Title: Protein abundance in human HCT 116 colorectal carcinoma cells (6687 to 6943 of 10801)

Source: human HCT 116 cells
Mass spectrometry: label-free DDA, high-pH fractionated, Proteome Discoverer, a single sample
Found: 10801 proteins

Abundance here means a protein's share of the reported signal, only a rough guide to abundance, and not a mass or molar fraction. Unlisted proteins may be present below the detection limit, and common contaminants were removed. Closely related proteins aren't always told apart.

6687. MAP3K21, Mitogen-activated protein kinase kinase kinase 21 | 5.4 ppm
6688. SCAPER, S phase cyclin A-associated protein in the endoplasmic reticulum | 5.4 ppm
6689. COL14A1, Collagen alpha-1(XIV) chain | 5.4 ppm
6690. FLRT2, Leucine-rich repeat transmembrane protein FLRT2 | 5.4 ppm
6691. ZNF485, Zinc finger protein 485 | 5.3 ppm
6692. TTPAL, Alpha-tocopherol transfer protein-like | 5.3 ppm
6693. ROBO1, Roundabout homolog 1 | 5.3 ppm
6694. PLXNB1, Plexin-B1 | 5.3 ppm
6695. SLC20A2, Sodium-dependent phosphate transporter 2 | 5.3 ppm
6696. GSTM3, Glutathione S-transferase Mu 3 | 5.3 ppm
6697. AKR7A3, Aldo-keto reductase family 7 member A3 | 5.3 ppm
6698. ATF2, Cyclic AMP-dependent transcription factor ATF-2 | 5.3 ppm
6699. PLEKHM1, Pleckstrin homology domain-containing family M member 1 | 5.3 ppm
6700. IFT140, Intraflagellar transport protein 140 homolog | 5.3 ppm
6701. NDST1, Bifunctional heparan sulfate N-deacetylase/N-sulfotransferase 1 | 5.3 ppm
6702. NR3C1, Glucocorticoid receptor | 5.3 ppm
6703. CDR2, Cerebellar degeneration-related protein 2 | 5.3 ppm
6704. SIVA1, Apoptosis regulatory protein Siva | 5.3 ppm
6705. STARD3NL, STARD3 N-terminal-like protein | 5.3 ppm
6706. RUNX3, Runt-related transcription factor 3 | 5.3 ppm
6707. PRNP, Major prion protein | 5.3 ppm
6708. STX2, Syntaxin-2 | 5.3 ppm
6709. BORCS6, BLOC-1-related complex subunit 6 | 5.3 ppm
6710. LCOR, Ligand-dependent corepressor | 5.3 ppm
6711. CHML, Rab proteins geranylgeranyltransferase component A 2 | 5.3 ppm
6712. TOMM6, Mitochondrial import receptor subunit TOM6 homolog | 5.3 ppm
6713. RBM23, Probable RNA-binding protein 23 | 5.3 ppm
6714. GRAMD1A, Protein Aster-A | 5.2 ppm
6715. BTBD1, BTB/POZ domain-containing protein 1 | 5.2 ppm
6716. OMA1, Metalloendopeptidase OMA1, mitochondrial | 5.2 ppm
6717. DCAF10, DDB1- and CUL4-associated factor 10 | 5.2 ppm
6718. ING3, Inhibitor of growth protein 3 | 5.2 ppm
6719. CYFIP2, Cytoplasmic FMR1-interacting protein 2 | 5.2 ppm
6720. SLC6A8, Sodium- and chloride-dependent creatine transporter 1 | 5.2 ppm
6721. ATP10A, Phospholipid-transporting ATPase VA | 5.2 ppm
6722. DAB2, Disabled homolog 2 | 5.2 ppm
6723. MAPK7, Mitogen-activated protein kinase 7 | 5.2 ppm
6724. MTSS2, Protein MTSS 2 | 5.2 ppm
6725. GRB10, Growth factor receptor-bound protein 10 | 5.2 ppm
6726. MAPKAP1, Target of rapamycin complex 2 subunit MAPKAP1 | 5.2 ppm
6727. CTTNBP2, Cortactin-binding protein 2 | 5.2 ppm
6728. CALB2, Calretinin | 5.2 ppm
6729. NEO1, Neogenin | 5.2 ppm
6730. NIPAL3, NIPA-like protein 3 | 5.2 ppm
6731. FAM171A1, Protein FAM171A1 | 5.2 ppm
6732. TNKS, Poly [ADP-ribose] polymerase tankyrase-1 | 5.2 ppm
6733. DPYD, Dihydropyrimidine dehydrogenase [NADP(+)] | 5.2 ppm
6734. CHKA, Choline kinase alpha | 5.2 ppm
6735. HDDC3, Guanosine-3',5'-bis(diphosphate) 3'-pyrophosphohydrolase MESH1 | 5.2 ppm
6736. ZZZ3, ZZ-type zinc finger-containing protein 3 | 5.2 ppm
6737. CUEDC1, CUE domain-containing protein 1 | 5.2 ppm
6738. ZFPM1, Zinc finger protein ZFPM1 | 5.2 ppm
6739. PHF19, PHD finger protein 19 | 5.2 ppm
6740. ZMIZ2, Zinc finger MIZ domain-containing protein 2 | 5.2 ppm
6741. SULT2B1, Sulfotransferase 2B1 | 5.2 ppm
6742. KIFC3, Kinesin-like protein KIFC3 | 5.2 ppm
6743. TMEM9B, Transmembrane protein 9B | 5.2 ppm
6744. SGMS1, Phosphatidylcholine:ceramide cholinephosphotransferase 1 | 5.1 ppm
6745. PIAS3, E3 SUMO-protein ligase PIAS3 | 5.1 ppm
6746. GSTO2, Glutathione S-transferase omega-2 | 5.1 ppm
6747. ZNF444, Zinc finger protein 444 | 5.1 ppm
6748. ZNF45, Zinc finger protein 45 | 5.1 ppm
6749. ZNF317, Zinc finger protein 317 | 5.1 ppm
6750. MCL1, Induced myeloid leukemia cell differentiation protein Mcl-1 | 5.1 ppm
6751. CNKSR1, Connector enhancer of kinase suppressor of ras 1 | 5.1 ppm
6752. ATF7, Cyclic AMP-dependent transcription factor ATF-7 | 5.1 ppm
6753. RETREG3, Reticulophagy regulator 3 | 5.1 ppm
6754. EEPD1, Endonuclease/exonuclease/phosphatase family domain-containing protein 1 | 5.1 ppm
6755. MUC6, Mucin-6 | 5.1 ppm
6756. TPPP, Tubulin polymerization-promoting protein | 5.1 ppm
6757. SEPSECS, O-phosphoseryl-tRNA(Sec) selenium transferase | 5.1 ppm
6758. SAP30L, Histone deacetylase complex subunit SAP30L | 5.1 ppm
6759. NUDT4, Diphosphoinositol polyphosphate phosphohydrolase 2 | 5.1 ppm
6760. ZNF22, Zinc finger protein 22 | 5.1 ppm
6761. CWC15, Spliceosome-associated protein CWC15 homolog | 5.1 ppm
6762. CIBAR1, CBY1-interacting BAR domain-containing protein 1 | 5.1 ppm
6763. IP6K2, Inositol hexakisphosphate kinase 2 | 5.1 ppm
6764. WLS, Protein wntless homolog | 5.1 ppm
6765. DGAT1, Diacylglycerol O-acyltransferase 1 | 5.1 ppm
6766. RASSF3, Ras association domain-containing protein 3 | 5.1 ppm
6767. GPAM, Glycerol-3-phosphate acyltransferase 1, mitochondrial | 5.1 ppm
6768. CTIF, CBP80/20-dependent translation initiation factor | 5.1 ppm
6769. RGS12, Regulator of G-protein signaling 12 | 5.1 ppm
6770. PDE8A, High affinity cAMP-specific and IBMX-insensitive 3',5'-cyclic phosphodiesterase 8A | 5.1 ppm
6771. ZBED4, Zinc finger BED domain-containing protein 4 | 5.1 ppm
6772. CCM2, Cerebral cavernous malformations 2 protein | 5.1 ppm
6773. RIN3, Ras and Rab interactor 3 | 5.1 ppm
6774. EPN2, Epsin-2 | 5.1 ppm
6775. BCORL1, BCL-6 corepressor-like protein 1 | 5 ppm
6776. ACSS1, Acetyl-coenzyme A synthetase 2-like, mitochondrial | 5 ppm
6777. TUSC2, Tumor suppressor candidate 2 | 5 ppm
6778. LIX1L, LIX1-like protein | 5 ppm
6779. NXT1, NTF2-related export protein 1 | 5 ppm
6780. RAB29, Ras-related protein Rab-7L1 | 5 ppm
6781. WDR83, WD repeat domain-containing protein 83 | 5 ppm
6782. TMEM63A, Mechanosensitive cation channel TMEM63A | 5 ppm
6783. PTEN, Phosphatidylinositol 3,4,5-trisphosphate 3-phosphatase and dual-specificity protein phosphatase PTEN | 5 ppm
6784. SIPA1L2, Signal-induced proliferation-associated 1-like protein 2 | 5 ppm
6785. ZNF226, Zinc finger protein 226 | 5 ppm
6786. ITM2C, Integral membrane protein 2C | 5 ppm
6787. MAPK12, Mitogen-activated protein kinase 12 | 5 ppm
6788. INPP5D, Phosphatidylinositol 3,4,5-trisphosphate 5-phosphatase 1 | 5 ppm
6789. POFUT2, GDP-fucose protein O-fucosyltransferase 2 | 5 ppm
6790. FAM118A, Protein FAM118A | 5 ppm
6791. TUBAL3, Tubulin alpha chain-like 3 | 5 ppm
6792. RSAD1, Radical S-adenosyl methionine domain-containing protein 1, mitochondrial | 5 ppm
6793. CRYBG2, Beta/gamma crystallin domain-containing protein 2 | 5 ppm
6794. PIEZO1, Piezo-type mechanosensitive ion channel component 1 | 5 ppm
6795. DENND4A, C-myc promoter-binding protein | 5 ppm
6796. MOB2, MOB kinase activator 2 | 5 ppm
6797. KBTBD4, Kelch repeat and BTB domain-containing protein 4 | 5 ppm
6798. SIX4, Homeobox protein SIX4 | 5 ppm
6799. FBLN1, Fibulin-1 | 5 ppm
6800. NOMO1, BOS complex subunit NOMO1 | 5 ppm
6801. ADAT3, Probable inactive tRNA-specific adenosine deaminase-like protein 3 | 5 ppm
6802. ORMDL3, ORM1-like protein 3 | 4.9 ppm
6803. CRELD1, Protein disulfide isomerase CRELD1 | 4.9 ppm
6804. RNF7, RING-box protein 2 | 4.9 ppm
6805. C1orf159, Uncharacterized protein C1orf159 | 4.9 ppm
6806. SCCPDH, Saccharopine dehydrogenase-like oxidoreductase | 4.9 ppm
6807. OTUD5, OTU domain-containing protein 5 | 4.9 ppm
6808. GPBP1L1, Vasculin-like protein 1 | 4.9 ppm
6809. DHRSX, Polyprenol dehydrogenase | 4.9 ppm
6810. DNAJC6, Auxilin | 4.9 ppm
6811. SLC67A1, Solute carrier family 67 member A1 | 4.9 ppm
6812. MTMR11, Myotubularin-related protein 11 | 4.9 ppm
6813. CCDC127, Coiled-coil domain-containing protein 127 | 4.9 ppm
6814. WDSUB1, WD repeat, SAM and U-box domain-containing protein 1 | 4.9 ppm
6815. UQCC3, Ubiquinol-cytochrome-c reductase complex assembly factor 3 | 4.9 ppm
6816. NRAS, GTPase NRas | 4.9 ppm
6817. GATA6, Transcription factor GATA-6 | 4.9 ppm
6818. MPP2, MAGUK p55 subfamily member 2 | 4.9 ppm
6819. GORAB, RAB6-interacting golgin | 4.9 ppm
6820. LYST, Lysosomal-trafficking regulator | 4.9 ppm
6821. DGKD, Diacylglycerol kinase delta | 4.9 ppm
6822. WDR45, WD repeat domain phosphoinositide-interacting protein 4 | 4.9 ppm
6823. LMF2, Lipase maturation factor 2 | 4.9 ppm
6824. KLHL12, Kelch-like protein 12 | 4.9 ppm
6825. GPBP1, Vasculin | 4.9 ppm
6826. RAB25, Ras-related protein Rab-25 | 4.9 ppm
6827. ZDHHC17, Palmitoyltransferase ZDHHC17 | 4.9 ppm
6828. MAPKAPK5, MAP kinase-activated protein kinase 5 | 4.9 ppm
6829. MZT2B, Mitotic-spindle organizing protein 2B | 4.8 ppm
6830. SAMD9, Sterile alpha motif domain-containing protein 9 | 4.8 ppm
6831. DTNB, Dystrobrevin beta | 4.8 ppm
6832. PDE4B, 3',5'-cyclic-AMP phosphodiesterase 4B | 4.8 ppm
6833. TTL, Tubulin--tyrosine ligase | 4.8 ppm
6834. TECPR2, Tectonin beta-propeller repeat-containing protein 2 | 4.8 ppm
6835. HROB, Homologous recombination OB-fold protein | 4.8 ppm
6836. FANCE, Fanconi anemia group E protein | 4.8 ppm
6837. SYT11, Synaptotagmin-11 | 4.8 ppm
6838. PDP2, [Pyruvate dehydrogenase [acetyl-transferring]]-phosphatase 2, mitochondrial | 4.8 ppm
6839. MTRF1L, Peptide chain release factor 1-like, mitochondrial | 4.8 ppm
6840. SECISBP2L, Selenocysteine insertion sequence-binding protein 2-like | 4.8 ppm
6841. TMCC3, Transmembrane and coiled-coil domain protein 3 | 4.8 ppm
6842. MAST3, Microtubule-associated serine/threonine-protein kinase 3 | 4.8 ppm
6843. UBE3B, Ubiquitin-protein ligase E3B | 4.8 ppm
6844. AP1S2, AP-1 complex subunit sigma-2 | 4.8 ppm
6845. TADA2B, Transcriptional adapter 2-beta | 4.8 ppm
6846. SUV39H1, Histone-lysine N-methyltransferase SUV39H1 | 4.8 ppm
6847. TSNARE1, t-SNARE domain-containing protein 1 | 4.8 ppm
6848. SS18, Protein SSXT | 4.8 ppm
6849. AKIRIN2, Akirin-2 | 4.8 ppm
6850. BET1L, BET1-like protein | 4.8 ppm
6851. ZUP1, Zinc finger-containing ubiquitin peptidase 1 | 4.8 ppm
6852. IFT22, Intraflagellar transport protein 22 homolog | 4.8 ppm
6853. DMWD, Dystrophia myotonica WD repeat-containing protein | 4.7 ppm
6854. SLC20A1, Sodium-dependent phosphate transporter 1 | 4.7 ppm
6855. DCTN5, Dynactin subunit 5 | 4.7 ppm
6856. IQSEC2, IQ motif and SEC7 domain-containing protein 2 | 4.7 ppm
6857. TMBIM6, Bax inhibitor 1 | 4.7 ppm
6858. GAS2L1, GAS2-like protein 1 | 4.7 ppm
6859. CD47, Leukocyte surface antigen CD47 | 4.7 ppm
6860. TSC22D4, TSC22 domain family protein 4 | 4.7 ppm
6861. ZHX3, Zinc fingers and homeoboxes protein 3 | 4.7 ppm
6862. MYH13, Myosin-13 | 4.7 ppm
6863. GNPTAB, N-acetylglucosamine-1-phosphotransferase subunits alpha/beta | 4.7 ppm
6864. PTOV1, Prostate tumor-overexpressed gene 1 protein | 4.7 ppm
6865. FKBP14, Peptidyl-prolyl cis-trans isomerase FKBP14 | 4.7 ppm
6866. MX1, Interferon-induced GTP-binding protein Mx1 | 4.7 ppm
6867. AMN1, Protein AMN1 homolog | 4.7 ppm
6868. SLC17A5, Sialin | 4.7 ppm
6869. ADCY9, Adenylate cyclase type 9 | 4.7 ppm
6870. ABRAXAS1, BRCA1-A complex subunit Abraxas 1 | 4.7 ppm
6871. ARL5B, ADP-ribosylation factor-like protein 5B | 4.7 ppm
6872. KIAA0586, Protein TALPID3 | 4.7 ppm
6873. DNMT3B, DNA (cytosine-5)-methyltransferase 3B | 4.7 ppm
6874. GGT1, Glutathione hydrolase 1 proenzyme | 4.7 ppm
6875. PRR14, Proline-rich protein 14 | 4.7 ppm
6876. IGSF8, Immunoglobulin superfamily member 8 | 4.7 ppm
6877. RGL3, Ral guanine nucleotide dissociation stimulator-like 3 | 4.7 ppm
6878. CASZ1, Zinc finger protein castor homolog 1 | 4.7 ppm
6879. MSRB2, Methionine-R-sulfoxide reductase B2, mitochondrial | 4.7 ppm
6880. CHSY1, Chondroitin sulfate synthase 1 | 4.7 ppm
6881. CHTF8, Chromosome transmission fidelity protein 8 homolog | 4.7 ppm
6882. AGFG2, Arf-GAP domain and FG repeat-containing protein 2 | 4.7 ppm
6883. SPATA20, Spermatogenesis-associated protein 20 | 4.7 ppm
6884. RFX5, DNA-binding protein RFX5 | 4.7 ppm
6885. PPFIBP2, Liprin-beta-2 | 4.7 ppm
6886. PLA2G15, Lysosomal phospholipase A and acyltransferase | 4.6 ppm
6887. MTFR2, Mitochondrial fission regulator 2 | 4.6 ppm
6888. SMIM26, Small integral membrane protein 26 | 4.6 ppm
6889. BOLA1, BolA-like protein 1 | 4.6 ppm
6890. SIKE1, Suppressor of IKBKE 1 | 4.6 ppm
6891. KBTBD2, Kelch repeat and BTB domain-containing protein 2 | 4.6 ppm
6892. KBTBD7, Kelch repeat and BTB domain-containing protein 7 | 4.6 ppm
6893. DDX60L, Probable ATP-dependent RNA helicase DDX60-like | 4.6 ppm
6894. ZHX1, Zinc fingers and homeoboxes protein 1 | 4.6 ppm
6895. TMEM181, Transmembrane protein 181 | 4.6 ppm
6896. THUMPD2, U6 snRNA (guanine-N(2))-methyltransferase THUMPD2 | 4.6 ppm
6897. FIZ1, Flt3-interacting zinc finger protein 1 | 4.6 ppm
6898. KCTD14, BTB/POZ domain-containing protein KCTD14 | 4.6 ppm
6899. TRIM14, Tripartite motif-containing protein 14 | 4.6 ppm
6900. SRR, Serine racemase | 4.6 ppm
6901. PKD2, Polycystin-2 | 4.6 ppm
6902. NBR1, Next to BRCA1 gene 1 protein | 4.6 ppm
6903. KAZN, Kazrin | 4.6 ppm
6904. C1GALT1C1, C1GALT1-specific chaperone 1 | 4.6 ppm
6905. TNS2, Tensin-2 | 4.6 ppm
6906. DAP, Death-associated protein 1 | 4.6 ppm
6907. VCPKMT, Protein N-lysine methyltransferase METTL21D | 4.6 ppm
6908. IGFBP2, Insulin-like growth factor-binding protein 2 | 4.6 ppm
6909. POT1, Protection of telomeres protein 1 | 4.6 ppm
6910. CES3, Carboxylesterase 3 | 4.6 ppm
6911. ARID3A, AT-rich interactive domain-containing protein 3A | 4.6 ppm
6912. FBXL15, F-box/LRR-repeat protein 15 | 4.6 ppm
6913. ADCY6, Adenylate cyclase type 6 | 4.6 ppm
6914. POLR2M, DNA-directed RNA polymerase II subunit GRINL1A | 4.6 ppm
6915. MZT1, Mitotic-spindle organizing protein 1 | 4.6 ppm
6916. PIK3AP1, Phosphoinositide 3-kinase adapter protein 1 | 4.6 ppm
6917. NFKBIE, NF-kappa-B inhibitor epsilon | 4.6 ppm
6918. ZNF850, Zinc finger protein 850 | 4.6 ppm
6919. IL1RAP, Interleukin-1 receptor accessory protein | 4.6 ppm
6920. DCAF4, DDB1- and CUL4-associated factor 4 | 4.5 ppm
6921. SNX15, Sorting nexin-15 | 4.5 ppm
6922. LPIN2, Phosphatidate phosphatase LPIN2 | 4.5 ppm
6923. CASP10, Caspase-10 | 4.5 ppm
6924. TEPSIN, AP-4 complex accessory subunit Tepsin | 4.5 ppm
6925. ZNF407, Zinc finger protein 407 | 4.5 ppm
6926. AREG, Amphiregulin | 4.5 ppm
6927. ZNF544, Zinc finger protein 544 | 4.5 ppm
6928. BOD1, Biorientation of chromosomes in cell division protein 1 | 4.5 ppm
6929. OXNAD1, Oxidoreductase NAD-binding domain-containing protein 1 | 4.5 ppm
6930. FBXW2, F-box/WD repeat-containing protein 2 | 4.5 ppm
6931. NAP1L5, Nucleosome assembly protein 1-like 5 | 4.5 ppm
6932. MRNIP, MRN complex-interacting protein | 4.5 ppm
6933. METTL2B, tRNA N(3)-cytidine methyltransferase METTL2B | 4.5 ppm
6934. TRMT2B, tRNA (uracil-5-)-methyltransferase homolog B | 4.5 ppm
6935. EEF1AKMT1, EEF1A lysine methyltransferase 1 | 4.5 ppm
6936. MARVELD2, MARVEL domain-containing protein 2 | 4.5 ppm
6937. LRRC45, Leucine-rich repeat-containing protein 45 | 4.5 ppm
6938. KDM5B, Lysine-specific demethylase 5B | 4.5 ppm
6939. NDOR1, NADPH-dependent diflavin oxidoreductase 1 | 4.5 ppm
6940. MBTD1, MBT domain-containing protein 1 | 4.5 ppm
6941. RILPL1, RILP-like protein 1 | 4.5 ppm
6942. KYNU, Kynureninase | 4.5 ppm
6943. ACVR1, Activin receptor type-1 | 4.5 ppm